Bos taurus Signal peptidase complex catalytic subunit SEC11 (SEC11C)

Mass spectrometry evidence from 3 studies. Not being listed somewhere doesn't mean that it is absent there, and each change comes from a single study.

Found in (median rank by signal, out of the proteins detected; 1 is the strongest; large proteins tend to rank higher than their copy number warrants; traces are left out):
* granulosa cells: #560 of 4100 (1 study)
* anterior pituitary: #1200 of 3800 (1 study)
* myoblasts: #1500 of 4800 (1 study)